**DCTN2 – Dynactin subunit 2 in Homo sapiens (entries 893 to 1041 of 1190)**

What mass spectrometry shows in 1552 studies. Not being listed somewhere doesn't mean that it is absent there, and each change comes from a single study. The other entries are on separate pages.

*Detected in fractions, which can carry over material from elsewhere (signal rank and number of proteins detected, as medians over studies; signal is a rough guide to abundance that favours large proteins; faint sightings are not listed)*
- KE-37 cells, centrosomes | no. 180 of 3000 (1 study)
- T-47D cells, extracellular vesicles | no. 90 of 690 (1 study)
- fetal cortex cerebroids, cellular CHAPS-soluble fraction | no. 190 of 2700 (1 study)
- retina, RIPA buffer extract | no. 290 of 4600 (1 study)
- hippocampus, extracellular vesicles | no. 130 of 870 (1 study)
- HEK293 cells, soluble fraction | no. 320 of 4300 (1 study)
- cerebral cortex, synaptoneurosomes | no. 360 of 5400 (1 study)
- fibroblasts, cytosol | no. 380 of 6100 (1 study)
- MDA-MB-231 cells, nucleus | no. 340 of 4600 (1 study)
- frontal cortex, sarkosyl-insoluble fraction | no. 130 of 720 (1 study)
- K562 cells, NP-40-soluble fraction | no. 380 of 5400 (1 study)
- fibroblasts, cytosol (Homo sapiens with Murine respirovirus) | no. 410 of 5900 (1 study)
- red blood cells, membranes | no. 180 of 1100 (1 study)
- retina, lysis buffer extract | no. 370 of 4400 (1 study)
- seminal plasma, extracellular vesicles | no. 260 of 2200 (1 study)
- foreskin fibroblasts, cytoplasm | no. 430 of 5900 (1 study)
- IMR-90 cells, insoluble fraction | no. 490 of 7300 (1 study)
- prefrontal cortex, extracellular vesicles | no. 170 of 820 (1 study)
- cerebral cortex, microvessels | no. 470 of 6100 (1 study)
- iPSC-derived astrocytes, extracellular vesicles (Homo sapiens with JC polyomavirus) | no. 370 of 3600 (1 study)
- iPSC-derived astrocytes, extracellular vesicles | no. 380 of 3600 (1 study)
- myotubes, culture medium | no. 320 of 2500 (1 study)
- caudate nucleus, extracellular vesicles | no. 190 of 840 (1 study)
- frontal cortex, aggregate-depleted supernatant | no. 260 of 1500 (1 study)
- lung cancer cell lines, culture medium | no. 430 of 4100 (1 study)
- BEAS-2B cells, nucleus | no. 400 of 3600 (1 study)
- white matter, extracellular vesicles | no. 400 of 3500 (1 study)
- substantia nigra pars compacta, neuromelanin granules | no. 240 of 1200 (1 study)
- vascular smooth muscle cells, extracellular vesicles | no. 200 of 740 (1 study)
- MDA-MB-231 cells, cytosol | no. 480 of 4200 (1 study)
- brain microvascular endothelial cells, extracellular vesicles | no. 350 of 2200 (2 studies)
- hippocampus, lysis buffer extract | no. 490 of 4300 (1 study)
- HBEC34-KT cells, culture medium | no. 280 of 1400 (1 study)
- IMR-90 cells, soluble fraction | no. 640 of 7100 (1 study)
- PANC-1 cells, culture medium | no. 410 of 2800 (1 study)
- brain white matter, myelin | no. 530 of 4600 (1 study)
- cancer-associated fibroblasts, culture medium | no. 500 of 4100 (1 study)
- pancreatic cancer cell lines, culture medium | no. 510 of 4100 (1 study)
- NCI-H2081 cells, culture medium | no. 300 of 1400 (1 study)
- HEK293T cells, microsomes | no. 640 of 6400 (1 study)
- colorectal cancer cell lines, culture medium | no. 520 of 4100 (1 study)
- HEK293 cells, cytosol | no. 480 of 3500 (1 study)
- BEAS-2B cells, cytoplasm | no. 520 of 3800 (1 study)
- iPSC-derived motor neurons, synaptosomes | no. 480 of 3300 (1 study)
- aorta, anion exchange late peak | no. 290 of 1200 (1 study)
- aorta, anion exchange early peak | no. 290 of 1200 (1 study)
- lung, soluble fraction | no. 410 of 2300 (1 study)
- HEK293F cells, cytosol | no. 460 of 2900 (1 study)
- spinal cord, synaptoneurosomes | no. 650 of 5500 (1 study)
- trophectoderm stem cells, extracellular vesicles | no. 420 of 2300 (1 study)
- HUVEC, culture medium | no. 500 of 3100 (1 study)
- breast fibroblasts, extracellular vesicles | no. 310 of 1100 (1 study)
- HEK293F cells, cytoplasm | no. 700 of 5700 (1 study)
- Jurkat cells, extracellular vesicles | no. 620 of 4600 (1 study)
- substantia nigra, neuromelanin granules | no. 390 of 1800 (1 study)
- aorta, whole extract | no. 410 of 2000 (1 study)
- brain microvascular endothelial cells, culture medium | no. 390 of 1700 (1 study)
- neuroblastoma tumoroids, culture medium | no. 340 of 1200 (1 study)
- angular gyrus, sarkosyl-insoluble fraction | no. 840 of 7500 (1 study)
- MIA PaCa-2 cells, membranes | no. 470 of 2300 (1 study)
- iPSC-derived cardiac fibroblast matrix, decellularized extracellular matrix | no. 770 of 5700 (1 study)
- NGP cells, plasma membrane | no. 750 of 5500 (1 study)
- HAP1 cells, nucleus | no. 510 of 2400 (1 study)
- pancreatic stellate cells, culture medium | no. 470 of 2100 (1 study)
- rhabdomyosarcoma cells, membranes | no. 690 of 4500 (1 study)
- MDA-MB-231 cells, membranes | no. 680 of 4300 (1 study)
- NBL-S cells, plasma membrane | no. 720 of 4800 (1 study)
- SK-N-BE(2)-C cells, plasma membrane | no. 750 of 4900 (1 study)
- iPSC-derived astrocytes, culture medium | no. 600 of 3100 (1 study)
- pancreatic cancer cells, culture medium | no. 390 of 1300 (1 study)
- LS1034 cells, culture medium | no. 810 of 5700 (1 study)
- MDA-MB-231 cells, culture medium | no. 580 of 2800 (2 studies, 480 to 670)
- umbilical vein endothelial cells, mitochondria (Homo sapiens with Acinetobacter baumannii) | no. 560 of 2600 (1 study)
- engineered vascular tissue, soluble extract | no. 1000 of 8100 (1 study)
- mesenchymal stromal cells, extracellular vesicles | no. 520 of 2200 (1 study)
- neutrophils, cytosol | no. 440 of 1500 (1 study)
- stomach, ultrafiltrate below 10 kDa | no. 460 of 1700 (1 study)
- AC16 cells, extracellular vesicles | no. 510 of 2000 (1 study)
- IMR-5 cells, plasma membrane | no. 760 of 4500 (1 study)
- MDS-L cells, nucleus | no. 560 of 2400 (1 study)
- BxPC-3 cells, culture medium | no. 580 of 2600 (1 study)
- HEK293T cells, extracellular vesicles | no. 750 of 4200 (1 study)
- colorectal cancer organoids, culture medium | no. 710 of 3700 (1 study)
- MDA-MB-231 cells, extracellular vesicles | no. 540 of 2000 (1 study)
- MDA-MB-231 cells, sheddome supernatant | no. 540 of 2100 (1 study)
- pancreatic ductal adenocarcinoma cells, secretome | no. 660 of 3100 (1 study)
- HEK293 cells, mitochondria | no. 840 of 4900 (2 studies, 510 to 1200)
- U2OS cells, mitochondrial membranes | no. 730 of 3600 (1 study)
- MIA PaCa-2 cells, culture medium | no. 620 of 2600 (2 studies, 550 to 690)
- dental pulp stem cells, culture medium | no. 590 of 2300 (1 study)
- WI-26 fibroblasts, culture medium | no. 560 of 2000 (1 study)
- platelets, secretome | no. 560 of 1900 (1 study)
- C-33 A cells, cytoplasm | no. 610 of 2300 (1 study)
- BLaER1 cells, chromatin | no. 890 of 4800 (1 study)
- brain, sarkosyl-insoluble fraction | no. 640 of 2500 (1 study)
- fibroblasts, organelles (Homo sapiens with Murine respirovirus) | no. 1100 of 6700 (1 study)
- HCT116 cells, cytoplasm | no. 750 of 3000 (2 studies, 730 to 760)
- fibroblasts, mitochondria-enriched membranes | no. 770 of 3100 (1 study)
- HEK293 cells, culture medium | no. 710 of 2500 (1 study)
- NB-EBC1 cells, plasma membrane | no. 1000 of 5000 (1 study)
- K562 cells, lysosomal insoluble fraction | no. 860 of 3600 (1 study)
- fetal cortex cerebroids, insoluble extracellular matrix fraction | no. 730 of 2500 (1 study)
- neuroblastoma xenograft, plasma membrane | no. 960 of 4300 (1 study)
- K562 cells, lysosomes | no. 900 of 3700 (1 study)
- SW480 cells, culture medium | no. 1100 of 5100 (1 study)
- HNSCC cell lines, culture medium | no. 820 of 3000 (1 study)
- fibroblasts, organelles | no. 1200 of 6700 (1 study)
- SH-SY5Y cells, plasma membrane | no. 1000 of 4600 (1 study)
- U2OS cells, nucleus | no. 860 of 3100 (1 study)
- Expi293F cells, extracellular vesicles | no. 840 of 2900 (1 study)
- U2OS cells, mitochondria-enriched membranes | no. 990 of 3900 (1 study)
- NLF cells, plasma membrane | no. 1100 of 4300 (1 study)
- HEK293F cells, nucleus | no. 1200 of 5100 (1 study)
- liver, microsomes | no. 1100 of 3800 (1 study)
- kidney organoids, cellular fraction | no. 1100 of 4100 (1 study)
- nasal epithelial cells, mucus | no. 1200 of 4000 (1 study)
- PC-3 cells, membranes | no. 1300 of 4600 (1 study)
- naive pluripotent stem cells, chromatin | no. 1400 of 5600 (1 study)
- fibroblasts, nucleus (Homo sapiens with Murine respirovirus) | no. 1600 of 6600 (1 study)
- fibroblasts, nucleus | no. 1700 of 6600 (1 study)
- glioblastoma cells, mitochondria-associated membranes | no. 2200 of 7500 (1 study)

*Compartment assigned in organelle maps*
- cytosol | NCI-H1975 cells, NCI-H2009 cells, NCI-H727 cells, THP-1 cells
- cytoplasm | MRC-5 cells, HCT116 cells

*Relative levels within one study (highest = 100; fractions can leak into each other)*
- HCC1143 cells 100, MDA-MB-157 cells 95, T47D cells 91, HCC38 cells 75, down to CAL-51 cells 54
- cortical neurons 100, neural progenitor cells 62, induced pluripotent stem cells 17
- hepatic stellate cells 100, liver sinusoidal endothelial cells 73, Kupffer cells 48, hepatocytes 35
- foreskin fibroblasts 100, embryoid bodies 53, induced pluripotent stem cells 40
- foreskin fibroblasts 100, embryoid bodies 67, embryonic stem cells 58
- UT-7 cells 100, Mono-Mac-6 cells 94, SET-2 cells 93, HEL92.1.7 cells 91, down to SKM-1 cells 42
- SK-MEL-1 cells 100, SK-MEL-3 cells 71, RPMI-7951 cells 65, A375 cells 64, down to G-361 cells 42
- A3 cells 100, DND-41 cells 60, BE-13 cells 59, CCRF-SB cells 58, down to COG-LL-402h cells 17
- COR-L24 cells 100, TT cells 76, KYSE-270 cells 48, SU.86.86 cells 26
- foreskin fibroblasts 100, embryonic stem cells 40, 2102Ep cells 30
- HUVEC 100, iPSC-derived endothelial cells 89, induced pluripotent stem cells 40
- RPE1 cells 100, U2OS cells 72, HEK293T cells 64, HCT116 cells 45
- SNU-387 cells 100, HLE cells 83, PH5CH hepatocytes 57, HLF cells 40, down to HepG2 cells 18
- LPS141 cells 100, MCF7 cells 11, SK-MEL-147 cells 9, NCI-H2030 cells 9, down to Jurkat cells 6
- PANC-1 cells 100, HPAC cells 64, MIA PaCa-2 cells 56, SW1990 cells 50, down to Panc 10.05 cells 40
- SNU-387 cells 100, HLE cells 84, PH5CH-LTm cells 60, PH5CM-LTb1 cells 58, down to HepG2 cells 18
- SK-OV-3 cells 100, OVSAHO cells 82, CaOV3 cells 75, NIH:OVCAR-3 cells 72, down to A2780 cells 41
- bone marrow reticulocytes 100, red blood cells 36, reticulocytes 27
- fractions of neural stem cells: cytosol 100, whole 82, nucleus 39
- fractions of HEK293T cells: whole 100, microsomes 92, REEP5-positive ER membrane vesicles 40
- fractions of MDA-MB-231 cells: large extracellular vesicles 100, blebbisomes 71, motile vesicles 58, small extracellular vesicles 23

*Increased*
- vemurafenib (24 h) vs untreated, in human A375 melanoma cells: 1.8-fold (n=3)
- activated platelet-rich plasma vs platelet-poor plasma, in blood plasma fractions of elderly patients after depletion of abundant proteins: 1.6-fold (n=32)
- bone marrow (immature) reticulocytes vs circulating reticulocytes, in human bone marrow reticulocytes vs human circulating reticulocytes isolated from peripheral blood: 3.6-fold (n=4)
- RS-35d (20 µM, 24 h) vs DMSO vehicle, in human BxPC-3 pancreatic ductal adenocarcinoma cells: 2.3-fold (n=3)
- SARS-CoV-2 infection (24 h) vs mock, in human Calu-3 cells: 1.4-fold (n=3)